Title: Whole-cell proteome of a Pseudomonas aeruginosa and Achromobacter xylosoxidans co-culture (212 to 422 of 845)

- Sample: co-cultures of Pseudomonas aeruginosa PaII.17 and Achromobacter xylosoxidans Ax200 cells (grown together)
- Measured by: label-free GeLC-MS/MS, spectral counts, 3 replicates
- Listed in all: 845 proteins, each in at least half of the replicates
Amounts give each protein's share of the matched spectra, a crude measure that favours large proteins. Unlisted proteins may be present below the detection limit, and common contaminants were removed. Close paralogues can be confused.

rank	gene or accession	name	matched species	share (%)
212	azu	Azurin	Pseudomonas aeruginosa	0.11
213	WP_107316559.1	NAD(+) synthase	Achromobacter xylosoxidans	0.11
214	WP_006387949.1	3-isopropylmalate dehydratase large subunit	Achromobacter xylosoxidans	0.11
215	WP_054472866.1	tripartite tricarboxylate transporter substrate binding protein BugD	Achromobacter xylosoxidans	0.11
216	WP_107316815.1	FAD/FMN-binding oxidoreductase	Achromobacter xylosoxidans	0.11
217	rho	Transcription termination factor Rho	Pseudomonas aeruginosa	0.11
218	WP_246892651.1	PhoH family protein, partial	Achromobacter xylosoxidans	0.11
219	WP_246892433.1	hydantoinase B/oxoprolinase family protein	Achromobacter xylosoxidans	0.11
220	WP_107316472.1	MerR family transcriptional regulator	Achromobacter xylosoxidans	0.11
221	WP_035181969.1	DnaJ C-terminal domain-containing protein	Achromobacter xylosoxidans	0.11
222	WP_054505702.1	imidazole glycerol phosphate synthase subunit HisH	Achromobacter xylosoxidans	0.11
223	WP_192888197.1	anaerobic ribonucleoside-triphosphate reductase activating protein	Achromobacter xylosoxidans	0.11
224	WP_107316827.1	tetratricopeptide repeat protein	Achromobacter xylosoxidans	0.11
225	dnaN	Beta sliding clamp	Pseudomonas aeruginosa	0.11
226	WP_006389037.1	4-hydroxy-tetrahydrodipicolinate reductase	Achromobacter xylosoxidans	0.11
227	WP_054485726.1	N-formylglutamate deformylase	Achromobacter xylosoxidans	0.11
228	WP_023108029.1	elongation factor G	Pseudomonas aeruginosa	0.1
229	WP_015502812.1	nitroreductase family protein	Pseudomonas aeruginosa	0.1
230	WP_080911496.1	motility hub landmark protein FimV	Pseudomonas aeruginosa	0.1
231	WP_054505698.1	DegT/DnrJ/EryC1/StrS family aminotransferase	Achromobacter xylosoxidans	0.1
232	WP_246892407.1	efflux transporter outer membrane subunit	Achromobacter xylosoxidans	0.1
233	WP_107316767.1	thiopurine S-methyltransferase	Achromobacter xylosoxidans	0.1
234	WP_006386553.1	cysteine--tRNA ligase	Achromobacter xylosoxidans	0.1
235	WP_047991922.1	cytochrome c	Achromobacter xylosoxidans	0.1
236	WP_034003365.1	YajG family lipoprotein	Pseudomonas aeruginosa	0.1
237	WP_246892503.1	winged helix-turn-helix domain-containing protein	Achromobacter xylosoxidans	0.1
238	WP_026385095.1	TssQ family T6SS-associated lipoprotein	Achromobacter xylosoxidans	0.1
239	WP_053501228.1	class I SAM-dependent methyltransferase	Achromobacter xylosoxidans	0.1
240	WP_020927389.1	enoyl-CoA hydratase/isomerase family protein	Achromobacter xylosoxidans	0.099
241	WP_024068722.1	peptidoglycan DD-metalloendopeptidase family protein	Achromobacter xylosoxidans	0.097
242	WP_107315689.1	Fe-S protein assembly chaperone HscA	Achromobacter xylosoxidans	0.097
243	WP_246892452.1	DUF802 domain-containing protein	Achromobacter xylosoxidans	0.096
244	WP_054448295.1	bifunctional 3,4-dihydroxy-2-butanone-4-phosphate synthase/GTP cyclohydrolase II	Achromobacter xylosoxidans	0.095
245	WP_054518312.1	RNB domain-containing ribonuclease	Achromobacter xylosoxidans	0.095
246	WP_049050987.1	N-formylglutamate amidohydrolase	Achromobacter xylosoxidans	0.095
247	WP_076469712.1	LPS export ABC transporter ATP-binding protein	Achromobacter xylosoxidans	0.094
248	WP_107316747.1	NADP-dependent malic enzyme	Achromobacter xylosoxidans	0.094
249	bfrB	Bacterioferritin BfrB	Pseudomonas aeruginosa	0.094
250	WP_246892559.1	FimV/HubP family polar landmark protein	Achromobacter xylosoxidans	0.094
251	WP_080911598.1	aminomethyl-transferring glycine dehydrogenase	Pseudomonas aeruginosa	0.094
252	ilvE	Branched-chain-amino-acid aminotransferase	Pseudomonas aeruginosa	0.093
253	WP_054485575.1	diaminopimelate epimerase	Achromobacter xylosoxidans	0.093
254	WP_153065803.1	formate dehydrogenase-N subunit alpha	Achromobacter xylosoxidans	0.093
255	WP_024067749.1	UDP-N-acetylmuramate--L-alanine ligase	Achromobacter xylosoxidans	0.093
256	WP_104414152.1	type I secretion system permease/ATPase	Achromobacter xylosoxidans	0.093
257	WP_107316722.1	bifunctional demethylmenaquinone methyltransferase/2-methoxy-6-polyprenyl-1,4-benzoquinol methylase UbiE	Achromobacter xylosoxidans	0.092
258	WP_104413893.1	phosphotransferase	Achromobacter xylosoxidans	0.092
259	WP_047991895.1	DUF945 family protein	Achromobacter xylosoxidans	0.092
260	WP_107316427.1	4-aminobutyrate--2-oxoglutarate transaminase	Achromobacter xylosoxidans	0.091
261	pckA	Phosphoenolpyruvate carboxykinase (ATP)	Pseudomonas aeruginosa	0.09
262	WP_102949840.1	D-alanyl-D-alanine carboxypeptidase family protein	Achromobacter xylosoxidans	0.09
263	WP_054506148.1	YbaK/EbsC family protein	Achromobacter xylosoxidans	0.09
264	WP_006388346.1	L-serine ammonia-lyase	Achromobacter xylosoxidans	0.09
265	WP_107316813.1	30S ribosomal protein S12 methylthiotransferase RimO	Achromobacter xylosoxidans	0.089
266	WP_006386845.1	GntR family transcriptional regulator	Achromobacter xylosoxidans	0.089
267	WP_107316591.1	FAD-dependent oxidoreductase	Achromobacter xylosoxidans	0.089
268	WP_054480486.1	twin-arginine translocation signal domain-containing protein	Achromobacter xylosoxidans	0.088
269	dadA1	D-amino acid dehydrogenase 1	Pseudomonas aeruginosa	0.088
270	WP_035183395.1	Nif3-like dinuclear metal center hexameric protein	Achromobacter xylosoxidans	0.088
271	WP_026384808.1	CoA-acylating methylmalonate-semialdehyde dehydrogenase	Achromobacter xylosoxidans	0.087
272	WP_076469134.1	UvrD-helicase domain-containing protein	Achromobacter xylosoxidans	0.087
273	WP_054505699.1	UDP-N-acetylglucosamine 2-epimerase (non-hydrolyzing)	Achromobacter xylosoxidans	0.087
274	WP_026382704.1	riboflavin synthase	Achromobacter xylosoxidans	0.087
275	gatA	Glutamyl-tRNA(Gln) amidotransferase subunit A	Pseudomonas aeruginosa	0.086
276	WP_047992248.1	cyanophycin synthetase	Achromobacter xylosoxidans	0.086
277	WP_020925151.1	hypothetical protein	Achromobacter xylosoxidans	0.086
278	WP_107316667.1	gamma-glutamyltransferase family protein	Achromobacter xylosoxidans	0.086
279	WP_107316000.1	aminopeptidase N	Achromobacter xylosoxidans	0.085
280	WP_165601404.1	DUF4393 domain-containing protein	Achromobacter xylosoxidans	0.084
281	WP_246892515.1	HsdR family type I site-specific deoxyribonuclease	Achromobacter xylosoxidans	0.084
282	sodB	Superoxide dismutase [Fe]	Pseudomonas aeruginosa	0.084
283	WP_107315901.1	septum site-determining protein MinC	Achromobacter xylosoxidans	0.084
284	WP_006387814.1	bifunctional [glutamate--ammonia ligase]-adenylyl-L-tyrosine phosphorylase/[glutamate--ammonia-ligase] adenylyltransferase	Achromobacter xylosoxidans	0.084
285	WP_107315874.1	lactoylglutathione lyase	Achromobacter xylosoxidans	0.082
286	WP_054438531.1	5-(carboxyamino)imidazole ribonucleotide synthase	Achromobacter xylosoxidans	0.082
287	WP_054517258.1	protein translocase subunit SecD	Achromobacter xylosoxidans	0.082
288	WP_233437015.1	DNA mismatch repair protein MutS	Achromobacter xylosoxidans	0.082
289	WP_020925481.1	selenide, water dikinase SelD	Achromobacter xylosoxidans	0.081
290	fpr	Ferredoxin--NADP reductase	Pseudomonas aeruginosa	0.08
291	WP_247072963.1	bifunctional glutamate N-acetyltransferase/amino-acid acetyltransferase ArgJ	Pseudomonas aeruginosa	0.08
292	WP_321573602.1	N-acetyl sugar amidotransferase	Achromobacter xylosoxidans	0.08
293	WP_107315569.1	aldo/keto reductase	Achromobacter xylosoxidans	0.08
294	WP_006385159.1	superoxide dismutase family protein	Achromobacter xylosoxidans	0.08
295	WP_246892444.1	I78 family peptidase inhibitor, partial	Achromobacter xylosoxidans	0.08
296	WP_006388298.1	phenylacetic acid degradation operon negative regulatory protein PaaX	Achromobacter xylosoxidans	0.079
297	WP_006386979.1	ABC transporter substrate-binding protein	Achromobacter xylosoxidans	0.079
298	WP_107315992.1	sulfurtransferase	Achromobacter xylosoxidans	0.078
299	WP_246892513.1	N-6 DNA methylase	Achromobacter xylosoxidans	0.078
300	WP_020927468.1	LLM class flavin-dependent oxidoreductase	Achromobacter xylosoxidans	0.078
301	WP_020925456.1	F0F1 ATP synthase subunit epsilon	Achromobacter xylosoxidans	0.078
302	WP_026384745.1	efflux RND transporter periplasmic adaptor subunit	Achromobacter xylosoxidans	0.077
303	WP_020925995.1	methionyl-tRNA formyltransferase	Achromobacter xylosoxidans	0.077
304	WP_023107685.1	phosphoglycerate kinase	Pseudomonas aeruginosa	0.077
305	aspA	Aspartate ammonia-lyase	Pseudomonas aeruginosa	0.076
306	WP_070781250.1	cyanophycin synthetase	Achromobacter xylosoxidans	0.076
307	WP_107316255.1	PDZ domain-containing protein	Achromobacter xylosoxidans	0.076
308	WP_054438508.1	DUF3141 domain-containing protein	Achromobacter xylosoxidans	0.075
309	pilU	Type IV pilus ATPase PilU	Pseudomonas aeruginosa	0.075
310	WP_047991191.1	ornithine cyclodeaminase family protein	Achromobacter xylosoxidans	0.075
311	WP_049053731.1	DUF3053 domain-containing protein	Achromobacter xylosoxidans	0.075
312	WP_020925963.1	NADP-specific glutamate dehydrogenase	Achromobacter xylosoxidans	0.075
313	ribH	6,7-dimethyl-8-ribityllumazine synthase	Pseudomonas aeruginosa	0.075
314	ssb	Single-stranded DNA-binding protein	Pseudomonas aeruginosa	0.074
315	WP_006386738.1	D-2-hydroxyacid dehydrogenase family protein	Achromobacter xylosoxidans	0.074
316	WP_227740129.1	N-acetyl sugar amidotransferase	Achromobacter xylosoxidans	0.074
317	WP_020926779.1	lipid A hydroxylase LpxO	Achromobacter xylosoxidans	0.074
318	carB	Carbamoyl phosphate synthase large chain	Pseudomonas aeruginosa	0.073
319	braC	Leucine-, isoleucine-, valine-, threonine-, and alanine-binding protein	Pseudomonas aeruginosa	0.073
320	WP_006387944.1	response regulator transcription factor	Achromobacter xylosoxidans	0.072
321	WP_246892509.1	DNA polymerase III subunit gamma/tau	Achromobacter xylosoxidans	0.072
322	pilN	Type IV pilus inner membrane component PilN	Pseudomonas aeruginosa	0.072
323	WP_054444351.1	metalloprotease PmbA	Achromobacter xylosoxidans	0.072
324	WP_233436979.1	BrxE family protein	Achromobacter xylosoxidans	0.072
325	WP_054440119.1	MBL fold metallo-hydrolase	Achromobacter xylosoxidans	0.071
326	WP_054514205.1	BMP family protein	Achromobacter xylosoxidans	0.071
327	WP_053498758.1	1,2-phenylacetyl-CoA epoxidase subunit PaaE	Achromobacter xylosoxidans	0.07
328	glyS	Glycine--tRNA ligase beta subunit	Pseudomonas aeruginosa	0.069
329	WP_047992649.1	16S rRNA (cytosine(1402)-N(4))-methyltransferase RsmH	Achromobacter xylosoxidans	0.068
330	WP_053499223.1	PhaM family polyhydroxyalkanoate granule multifunctional regulatory protein	Achromobacter xylosoxidans	0.068
331	WP_006387527.1	cytochrome-c oxidase, cbb3-type subunit I	Achromobacter xylosoxidans	0.068
332	gltA	Citrate synthase	Pseudomonas aeruginosa	0.068
333	WP_107315870.1	LPS-assembly protein LptD	Achromobacter xylosoxidans	0.067
334	WP_006389823.1	polyphosphate:AMP phosphotransferase	Achromobacter xylosoxidans	0.067
335	WP_024070498.1	glutathione S-transferase	Achromobacter xylosoxidans	0.067
336	WP_020927870.1	nitronate monooxygenase family protein	Achromobacter xylosoxidans	0.066
337	WP_107316020.1	amidohydrolase family protein	Achromobacter xylosoxidans	0.066
338	WP_006383967.1	OsmC family protein	Achromobacter xylosoxidans	0.065
339	WP_107316048.1	BREX system Lon protease-like protein BrxL	Achromobacter xylosoxidans	0.064
340	WP_006386403.1	exodeoxyribonuclease III	Achromobacter xylosoxidans	0.064
341	WP_247072839.1	type I-F CRISPR-associated protein Csy3	Pseudomonas aeruginosa	0.064
342	WP_246892650.1	porphobilinogen synthase	Achromobacter xylosoxidans	0.063
343	WP_006389659.1	3-dehydroquinate synthase	Achromobacter xylosoxidans	0.063
344	WP_054471749.1	dipeptidase PepE	Achromobacter xylosoxidans	0.063
345	WP_053499048.1	tRNA 2-thiouridine(34) synthase MnmA	Achromobacter xylosoxidans	0.063
346	PA1342	L-glutamate/L-aspartate-binding protein	Pseudomonas aeruginosa	0.062
347	hldD	ADP-L-glycero-D-manno-heptose-6-epimerase	Pseudomonas aeruginosa	0.062
348	WP_107316536.1	dihydrolipoamide acetyltransferase family protein	Achromobacter xylosoxidans	0.062
349	WP_054482262.1	tripartite tricarboxylate transporter substrate binding protein BugE	Achromobacter xylosoxidans	0.062
350	dapA	4-hydroxy-tetrahydrodipicolinate synthase	Pseudomonas aeruginosa	0.062
351	WP_153065805.1	hypothetical protein	Achromobacter xylosoxidans	0.062
352	WP_006388197.1	porin	Achromobacter xylosoxidans	0.061
353	WP_020928970.1	NAD(P)-dependent oxidoreductase	Achromobacter xylosoxidans	0.061
354	spuC	Putrescine--pyruvate aminotransferase	Pseudomonas aeruginosa	0.061
355	WP_107315518.1	nitrate reductase subunit alpha	Achromobacter xylosoxidans	0.061
356	WP_006384542.1	dTMP kinase	Achromobacter xylosoxidans	0.06
357	WP_107315907.1	molybdopterin-binding protein	Achromobacter xylosoxidans	0.06
358	WP_107315979.1	bifunctional aspartate transaminase/aspartate 4-decarboxylase	Achromobacter xylosoxidans	0.06
359	WP_107316892.1	copper chaperone PCu(A)C	Achromobacter xylosoxidans	0.06
360	WP_054441188.1	histidinol-phosphate transaminase	Achromobacter xylosoxidans	0.06
361	hemN	Oxygen-independent coproporphyrinogen III oxidase	Pseudomonas aeruginosa	0.06
362	WP_020927362.1	flagellar filament capping protein FliD	Achromobacter xylosoxidans	0.059
363	WP_080911444.1	phosphoribosylformylglycinamidine synthase	Pseudomonas aeruginosa	0.058
364	WP_247072907.1	transaldolase	Pseudomonas aeruginosa	0.057
365	WP_006388737.1	tol-pal system protein YbgF	Achromobacter xylosoxidans	0.056
366	WP_031636331.1	ribonuclease E	Pseudomonas aeruginosa	0.055
367	pheS	Phenylalanine--tRNA ligase alpha subunit	Pseudomonas aeruginosa	0.055
368	WP_054496872.1	ATP-binding cassette domain-containing protein	Achromobacter xylosoxidans	0.055
369	WP_006389007.1	zinc-finger domain-containing protein	Achromobacter xylosoxidans	0.055
370	WP_054446037.1	imidazole glycerol phosphate synthase subunit HisF	Achromobacter xylosoxidans	0.054
371	WP_049053665.1	thymidylate synthase	Achromobacter xylosoxidans	0.054
372	WP_054471299.1	methionine synthase	Achromobacter xylosoxidans	0.054
373	WP_107315855.1	UDP-N-acetylmuramoyl-L-alanine--D-glutamate ligase	Achromobacter xylosoxidans	0.053
374	WP_026384904.1	acetyl-CoA C-acyltransferase	Achromobacter xylosoxidans	0.053
375	WP_038503644.1	peptide-methionine (R)-S-oxide reductase MsrB	Achromobacter xylosoxidans	0.053
376	pilG	Protein PilG	Pseudomonas aeruginosa	0.053
377	WP_006384038.1	glycosyltransferase family 4 protein	Achromobacter xylosoxidans	0.052
378	WP_024068664.1	TatD family hydrolase	Achromobacter xylosoxidans	0.052
379	PA14_57130	Nucleotide-binding protein PA14_57130	Pseudomonas aeruginosa	0.052
380	WP_246892670.1	tRNA (N6-isopentenyl adenosine(37)-C2)-methylthiotransferase MiaB, partial	Achromobacter xylosoxidans	0.052
381	lysC	Aspartokinase	Pseudomonas aeruginosa	0.052
382	WP_054516003.1	ribosome-associated ATPase/putative transporter RbbA	Achromobacter xylosoxidans	0.052
383	WP_247072876.1	NADH-quinone oxidoreductase subunit C/D	Pseudomonas aeruginosa	0.052
384	WP_054446506.1	diaminopimelate decarboxylase	Achromobacter xylosoxidans	0.052
385	WP_107315746.1	Dyp-type peroxidase	Achromobacter xylosoxidans	0.052
386	WP_107315978.1	(d)CMP kinase	Achromobacter xylosoxidans	0.052
387	WP_107315910.1	glycosyltransferase family 9 protein	Achromobacter xylosoxidans	0.052
388	WP_020928105.1	GMC family oxidoreductase	Achromobacter xylosoxidans	0.052
389	WP_107315572.1	NYN domain-containing protein	Achromobacter xylosoxidans	0.052
390	WP_006386619.1	GatB/YqeY domain-containing protein	Achromobacter xylosoxidans	0.051
391	WP_107316052.1	ATP-binding domain-containing protein	Achromobacter xylosoxidans	0.05
392	WP_026383191.1	GNAT family N-acetyltransferase	Achromobacter xylosoxidans	0.05
393	WP_054480923.1	4-hydroxy-3-methylbut-2-enyl diphosphate reductase	Achromobacter xylosoxidans	0.05
394	WP_006384297.1	squalene synthase HpnC	Achromobacter xylosoxidans	0.05
395	WP_034021263.1	isoleucine--tRNA ligase	Pseudomonas aeruginosa	0.049
396	WP_070742965.1	malate dehydrogenase (quinone)	Pseudomonas aeruginosa	0.049
397	WP_057380294.1	DEAD/DEAH box helicase	Pseudomonas aeruginosa	0.049
398	pdxH	Pyridoxine/pyridoxamine 5'-phosphate oxidase	Pseudomonas aeruginosa	0.049
399	WP_006388038.1	ClpXP protease specificity-enhancing factor	Achromobacter xylosoxidans	0.049
400	carA	Carbamoyl phosphate synthase small chain	Pseudomonas aeruginosa	0.048
401	WP_107316887.1	HIT family protein	Achromobacter xylosoxidans	0.048
402	WP_107315951.1	phosphoserine phosphatase SerB	Achromobacter xylosoxidans	0.048
403	WP_006384294.1	4-hydroxy-2-oxoheptanedioate aldolase	Achromobacter xylosoxidans	0.048
404	WP_024068339.1	D-amino acid dehydrogenase	Achromobacter xylosoxidans	0.047
405	gyrB	DNA gyrase subunit B	Pseudomonas aeruginosa	0.047
406	accB	Biotin carboxyl carrier protein of acetyl-CoA carboxylase	Pseudomonas aeruginosa	0.047
407	WP_107316061.1		Achromobacter xylosoxidans	0.047
408	WP_020926702.1	glutathione transferase	Achromobacter xylosoxidans	0.047
409	WP_054482123.1	succinyldiaminopimelate transaminase	Achromobacter xylosoxidans	0.047
410	WP_107316648.1	3-hydroxyisobutyrate dehydrogenase	Achromobacter xylosoxidans	0.047
411	WP_080911825.1	M48 family metallopeptidase	Pseudomonas aeruginosa	0.046
412	WP_006389517.1	alpha-hydroxy acid oxidase	Achromobacter xylosoxidans	0.046
413	WP_045953431.1	signal recognition particle-docking protein FtsY	Achromobacter xylosoxidans	0.046
414	WP_020927312.1	AdeC/AdeK/OprM family multidrug efflux complex outer membrane factor	Achromobacter xylosoxidans	0.046
415	WP_054485408.1	NAD(P)-dependent oxidoreductase	Achromobacter xylosoxidans	0.046
416	trxA	Thioredoxin	Pseudomonas aeruginosa	0.045
417	WP_049055290.1	LPS assembly lipoprotein LptE	Achromobacter xylosoxidans	0.045
418	oprM	Outer membrane protein OprM	Pseudomonas aeruginosa	0.045
419	glpD	Glycerol-3-phosphate dehydrogenase	Pseudomonas aeruginosa	0.045
420	WP_107316185.1	trans-aconitate 2-methyltransferase	Achromobacter xylosoxidans	0.045
421	WP_107315977.1	3-phosphoshikimate 1-carboxyvinyltransferase	Achromobacter xylosoxidans	0.045
422	WP_080911336.1	chemotaxis signal transduction system protein ChpA	Pseudomonas aeruginosa	0.044